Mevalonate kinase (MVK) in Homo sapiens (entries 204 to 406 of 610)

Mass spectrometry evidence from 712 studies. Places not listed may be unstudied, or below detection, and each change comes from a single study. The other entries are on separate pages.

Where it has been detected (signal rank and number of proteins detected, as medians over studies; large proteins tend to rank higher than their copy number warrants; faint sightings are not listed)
293T cells	rank 3000 of 7600 (1 study)
A549 cells	rank 2900 of 6900 (21 studies, middle half 2200 to 3800)
SK-MEL-28 cells	rank 3600 of 11000 (1 study)
iPSC-derived astrocytes	rank 2900 of 6800 (4 studies, 2100 to 3700)
KM12 cells	rank 2600 of 5500 (2 studies, 1000 to 4200)
tear fluid	rank 2000 of 3100 (3 studies, 1500 to 2100)
lung tumor	rank 2900 of 6800 (2 studies, 2800 to 3000)
melanoma	rank 3000 of 7300 (3 studies, 2000 to 4700)
SCaBER cells	rank 2600 of 5400 (1 study)
RPE1 cells	rank 2500 of 5100 (2 studies, 2200 to 2900)
HUVEC-CS cells	rank 2700 of 5900 (1 study)
HPDE cells	rank 1800 of 2500 (1 study)
monocyte-derived macrophages	rank 2700 of 5700 (4 studies, 2300 to 3400)
renal proximal tubular epithelial cells	rank 3100 of 7500 (1 study)
pancreatic duct-like organoids	rank 2500 of 5200 (2 studies, 2300 to 2800)
enteroids	rank 2800 of 6300 (1 study)
SK-N-BE(2)-C cells	rank 2400 of 4700 (1 study)
Ramos cells	rank 2900 of 6600 (3 studies, 1200 to 3300)
bronchoalveolar lavage fluid	rank 2400 of 4600 (1 study)
H1792 cells	rank 1900 of 2900 (1 study)
choroid plexus organoids	rank 2800 of 6300 (1 study)
trophectoderm stem cells	rank 2000 of 3000 (1 study)
LPS141 cells	rank 2900 of 6600 (1 study)
NCI-H292 cells	rank 2800 of 6000 (1 study)
U-87 MG cells	rank 3100 of 7400 (3 studies, 2000 to 3500)
K562 cells	rank 3000 of 6900 (13 studies, middle half 2700 to 4500)
cardiac organoids	rank 2600 of 5200 (2 studies, 1900 to 3300)
LUHMES cells	rank 2500 of 4700 (2 studies, 1900 to 3100)
iPSC-derived podocytes	rank 2100 of 3400 (1 study)
fibroblasts (Homo sapiens with Murine respirovirus)	rank 3100 of 7300 (1 study)
U937 cells	rank 2900 of 6400 (3 studies, 2300 to 3500)
cancer cell lines	rank 3000 of 6900 (2 studies, 2700 to 3300)
OVCAR-8 cells	rank 2900 of 6300 (2 studies, 1800 to 4000)
MDA-MB-415 cells	rank 2300 of 4000 (1 study)
prostate cancer organoids	rank 3100 of 7100 (1 study)
BT-549 cells	rank 3100 of 7000 (3 studies, 1200 to 4600)
brain organoids (Homo sapiens with Oropouche virus)	rank 2700 of 5200 (1 study)
pancreatic neuroendocrine neoplasm	rank 3100 of 7000 (1 study)
U2OS cells	rank 3000 of 6700 (9 studies, middle half 2100 to 3700)
MOLM-13 cells	rank 2800 of 5800 (3 studies, 1700 to 3000)
fibroblasts	rank 3100 of 7000 (4 studies, 2900 to 4200)
monocyte-derived mature dendritic cells (Homo sapiens with Human alphaherpesvirus 1)	rank 2300 of 3900 (1 study)
iPSC-derived myoblasts	rank 2800 of 5700 (1 study)
iPSC-derived cardiac cells	rank 3100 of 6800 (1 study)
foreskin fibroblasts	rank 2600 of 4800 (1 study)
ML-2 cells	rank 2900 of 5800 (1 study)
LS1034 cells	rank 3300 of 7900 (1 study)
jejunal enteroids	rank 3100 of 6700 (1 study)
SK-N-BE(2) cells (Homo sapiens with Human alphaherpesvirus 3)	rank 2800 of 5600 (1 study)
brainstem	rank 2400 of 4000 (1 study)
anterior lens capsule	rank 2800 of 5500 (1 study)
MV4-11 cells	rank 3200 of 7000 (4 studies, 2300 to 4200)
PSN1 cells	rank 3600 of 8900 (1 study)
MIA PaCa-2 cells	rank 3100 of 6500 (6 studies, 2400 to 3800)
pancreatic cancer cell lines	rank 2300 of 3500 (1 study)
giant cell tumor of bone cells	rank 3200 of 7000 (1 study)
VCaP cells	rank 3000 of 6300 (2 studies, 3000 to 3100)
SK-MEL-147 cells	rank 3400 of 8000 (1 study)
HMC3 cells	rank 3500 of 8200 (1 study)
A431 cells	rank 3400 of 7900 (1 study)
HAP1 cells	rank 3300 of 7100 (10 studies, middle half 2800 to 4000)
SQ20B cells	rank 2200 of 3200 (1 study)
low-grade serous ovarian carcinoma cell lines	rank 2900 of 5500 (1 study)
pluripotent stem cell-derived neurons	rank 2500 of 4100 (1 study)
TT cells	rank 3500 of 8100 (1 study)
dermal microvascular endothelial cells	rank 3200 of 6700 (2 studies, 3100 to 3200)
OPM-2 cells	rank 3500 of 8100 (1 study)
H4 cells	rank 2800 of 5100 (1 study)
brain microvascular endothelial cells	rank 3200 of 6500 (2 studies, 2800 to 3600)
NCI-H1568 cells	rank 3300 of 7200 (1 study)
lymphoma cell lines	rank 3800 of 9100 (1 study)
blood neutrophils	rank 2700 of 4500 (2 studies, 2300 to 3000)
urinary bladder	rank 2700 of 4600 (1 study)
TEX cells	rank 3200 of 6800 (1 study)
pancreatic stellate cells	rank 2600 of 4200 (1 study)
lung	rank 3900 of 9800 (2 studies, 3700 to 4100)
SD-1 cells	rank 3000 of 5700 (1 study)
Jurkat cells	rank 3400 of 7100 (10 studies, middle half 2900 to 3700)
midbrain organoids	rank 2600 of 4400 (2 studies, 1300 to 4000)
BLM cells	rank 3500 of 7700 (1 study)
UM-UC-3 cells	rank 2900 of 5200 (1 study)
left ventricle	rank 3300 of 6700 (2 studies, 2800 to 3700)
esophagus	rank 3100 of 5900 (2 studies, 2800 to 3400)
medulloblastoma	rank 3600 of 8200 (1 study)
ERα-CALUX cells	rank 2800 of 4700 (1 study)
MFM223 and MDA-MB-231 cells	rank 3400 of 6900 (1 study)
GP2d cells	rank 3200 of 6200 (1 study)
RS4;11 cells	rank 3100 of 5800 (1 study)
medulloblastoma tumor	rank 3700 of 8300 (1 study)
iPSC-derived cardiomyocytes	rank 3200 of 6300 (4 studies, 2100 to 5400)
CuFi-5 cells	rank 2500 of 3700 (1 study)
Panc-1 cells	rank 3300 of 6600 (5 studies, 2600 to 4000)
NCI-H929 cells	rank 3800 of 8500 (1 study)
colorectal adenoma	rank 3200 of 6300 (2 studies, 2500 to 4000)
HEK293T cells	rank 3300 of 6400 (25 studies, middle half 2800 to 4000)
HPAF-II cells	rank 2900 of 4900 (1 study)
HCCLM3 cells	rank 3200 of 5800 (1 study)
MEG-01 cells	rank 3600 of 7400 (1 study)
HaCaT cells (Homo sapiens with Human alphaherpesvirus 1)	rank 3200 of 5800 (1 study)
adrenal gland	rank 3300 of 6300 (3 studies, 1900 to 3900)
Ewing sarcoma xenograft tumors (Homo sapiens with Mus musculus)	rank 3200 of 5600 (1 study)
HUVEC	rank 3900 of 8500 (3 studies, 3900 to 4700)
colon cancer cells	rank 3300 of 6100 (1 study)
A-498 cells	rank 3600 of 7400 (1 study)
SH-SY5Y cells	rank 3700 of 7500 (12 studies, middle half 2800 to 4200)
GSC456 glioblastoma stem cells	rank 3600 of 7000 (1 study)
NT2-D1 cells	rank 3000 of 4800 (1 study)
gastric cancer cell lines	rank 3700 of 7500 (1 study)
SW620 cells	rank 3700 of 7300 (2 studies, 3300 to 4000)
D283 Med cells	rank 4200 of 9600 (1 study)
H460 cells	rank 3500 of 6500 (1 study)
HPNE cells	rank 3000 of 4900 (1 study)
A549 cells (Homo sapiens with Simian adenovirus Y25 with Severe acute respiratory syndrome coronavirus 2)	rank 3400 of 6400 (1 study)
JeKo-1 cells	rank 3200 of 5500 (1 study)
trophectoderm-like cells	rank 4000 of 8600 (1 study)
cultured cancer cells	rank 3900 of 8300 (1 study)
NCI-H2030 cells	rank 3200 of 5600 (2 studies, 3200 to 3300)
embryonic stem cells	rank 3900 of 8100 (4 studies, 3300 to 5000)
tumor	rank 3400 of 6200 (1 study)
SW480 cells	rank 3900 of 7900 (5 studies, 3100 to 4800)
Mast97 cells	rank 4100 of 8700 (1 study)
A549-ACE2 cells (Homo sapiens with Severe acute respiratory syndrome-related coronavirus)	rank 3300 of 5700 (1 study)
induced pluripotent stem cells	rank 3900 of 7900 (9 studies, middle half 3700 to 4400)
blood platelets	rank 2800 of 4100 (1 study)
THP-1 cells	rank 3400 of 5900 (6 studies, 2400 to 4000)
hTERT RPE-1 cells	rank 3900 of 7800 (2 studies, 3000 to 4800)
colon	rank 3300 of 5600 (2 studies, 2500 to 4200)
U1 cells (Homo sapiens with Human immunodeficiency virus 1)	rank 3600 of 6400 (1 study)
dermal fibroblasts	rank 3600 of 6400 (3 studies, 2200 to 4000)
NALM-6 cells	rank 4000 of 8100 (1 study)
substantia nigra	rank 3200 of 5000 (2 studies, 3000 to 3400)
pluripotent stem cells	rank 3300 of 5600 (1 study)
WaGa cells (Homo sapiens with Merkel cell polyomavirus)	rank 2900 of 4200 (1 study)
SKOV3-IP1 cells	rank 3600 of 6300 (1 study)
breast tumor	rank 3700 of 6700 (1 study)
soleus muscle	rank 3400 of 5800 (1 study)
SK-OV-3 cells	rank 3100 of 4800 (1 study)
OECM-1 cells	rank 3700 of 6700 (1 study)
EBC-1 cells	rank 3800 of 7100 (1 study)
lung microvascular endothelial cells	rank 3100 of 4600 (1 study)
HPAC cells	rank 3600 of 6100 (1 study)
liver endothelial cells	rank 4200 of 8400 (1 study)
SUM159PT cells	rank 3400 of 5600 (4 studies, 2100 to 4800)
pancreas	rank 3600 of 6200 (1 study)
placenta barrier model	rank 3900 of 7000 (1 study)
EGI-1 cells	rank 3500 of 5800 (1 study)
T-REx-293 cells	rank 4400 of 8900 (1 study)
liver metastasis	rank 3900 of 7000 (1 study)
Hep3B2.1-7 cells	rank 3800 of 6600 (1 study)
aortic endothelial cells	rank 3600 of 6100 (2 studies, 2100 to 5200)
tonsil	rank 3300 of 5000 (1 study)
cancer-associated fibroblasts	rank 3800 of 6700 (2 studies, 3300 to 4300)
glioblastoma cells	rank 4300 of 8700 (2 studies, 3600 to 5100)
LNCaP cells	rank 3700 of 6400 (4 studies, 2400 to 4300)
A549-ACE2 cells (Homo sapiens with Severe acute respiratory syndrome coronavirus 2)	rank 3600 of 6000 (2 studies)
transplanted colon organoids	rank 3800 of 6700 (1 study)
ARPE-19 cells	rank 3800 of 6600 (2 studies, 2600 to 5000)
A549-ACE2 cells	rank 3500 of 5700 (3 studies, 3100 to 3600)
HCT116 cells	rank 3800 of 6500 (18 studies, middle half 3000 to 4100)
PL-21 cells	rank 3600 of 5700 (1 study)
PLB-985 cells	rank 3600 of 5900 (1 study)
SW1990 cells	rank 3900 of 7000 (1 study)
LGG275 astrocytoma cells	rank 3400 of 5300 (1 study)
umbilical vein endothelial cells	rank 3600 of 5900 (3 studies, 1900 to 4300)
HL-60 cells	rank 3500 of 5400 (3 studies, 1000 to 3500)
OV81.2 cells	rank 4000 of 7200 (1 study)
SNU-423 cells	rank 3800 of 6600 (1 study)
DU145 cells	rank 3700 of 6200 (2 studies, 3500 to 3900)
colon goblet cells	rank 3900 of 6800 (1 study)
mesenchymal stem cells	rank 3900 of 6900 (2 studies, 3700 to 4200)
dermal lymphatic endothelial cells	rank 3200 of 4600 (1 study)
jejunal mucosa	rank 3800 of 6400 (1 study)
peripheral blood mononuclear cells	rank 3700 of 5900 (2 studies, 3400 to 3900)
HEK293 cells	rank 4100 of 7500 (20 studies, middle half 3300 to 4400)
bone marrow plasma cells	rank 3700 of 5900 (1 study)
A549 cells (Homo sapiens with Influenza B virus)	rank 3500 of 5300 (1 study)
prefrontal cortex	rank 4500 of 8500 (1 study)
AML cells	rank 4000 of 6600 (1 study)
RKO cells	rank 4200 of 7300 (2 studies, 3600 to 4800)
H1299 cells	rank 4200 of 7500 (2 studies, 3500 to 5000)
MAST109 cells	rank 4600 of 8700 (1 study)
kidney tubular epithelial cells	rank 4700 of 9200 (1 study)
LP-1 cells	rank 4400 of 8100 (1 study)
OCI-Ly1 cells	rank 4400 of 7900 (1 study)
KCNR cells	rank 4600 of 8700 (1 study)
head and neck squamous cell carcinoma tumor	rank 4700 of 9200 (1 study)
A549 cells (Homo sapiens with Influenza A virus)	rank 4600 of 8600 (3 studies, 2900 to 5500)
SIG-M5 cells	rank 3800 of 5800 (1 study)
jejunal enterocytes	rank 3900 of 6200 (1 study)
Flp-In T-REx 293 cells	rank 4500 of 8300 (1 study)
A375 cells	rank 3900 of 6200 (10 studies, middle half 3200 to 4300)
pancreatic cancer cells	rank 4200 of 7000 (2 studies, 3800 to 4600)
fibroblasts (Homo sapiens with Human betaherpesvirus 5)	rank 4200 of 6900 (1 study)
N/TERT-1 keratinocytes	rank 4200 of 6900 (1 study)
patient-derived tumoroids	rank 4100 of 6600 (1 study)
tumor pericytes	rank 3800 of 5600 (1 study)
ME-1 cells	rank 3800 of 5800 (1 study)
IMR-90 cells	rank 4400 of 7500 (1 study)
synovial fibroblasts	rank 3900 of 6000 (1 study)
synovial membrane	rank 4200 of 7000 (1 study)
hippocampus	rank 3700 of 5300 (1 study)
NCI-H1975 cells	rank 4500 of 7900 (1 study)
ovarian tumor	rank 4800 of 8900 (1 study)